**ER membrane protein complex subunit 7 (EMC7) in Drosophila melanogaster**

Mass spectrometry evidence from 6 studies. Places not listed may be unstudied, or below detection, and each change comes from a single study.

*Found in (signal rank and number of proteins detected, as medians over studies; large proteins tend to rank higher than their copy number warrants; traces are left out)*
larva	#1200 of 5100 (2 studies, 1100 to 1400)
prepupa	#1700 of 6900 (1 study)
S2R+ cells	#1700 of 4200 (1 study)
testis	#2200 of 5700 (1 study)

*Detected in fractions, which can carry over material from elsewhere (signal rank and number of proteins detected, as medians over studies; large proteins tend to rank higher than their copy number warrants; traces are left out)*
L2-4 cells, soluble nuclear extract	#410 of 3800 (1 study)
L2-4 cells, membranes	#560 of 3900 (1 study)
S2 cells, lipid droplets	#650 of 4100 (1 study)
L2-4 cells, final pellet	#630 of 3300 (1 study)
L2-4 cells, chromatin	#660 of 3400 (1 study)

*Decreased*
POLγ exonuclease-deficient mtDNA mutator vs tamas wild-type control — fat body of third instar Drosophila melanogaster larvae — 1.7× (n=4)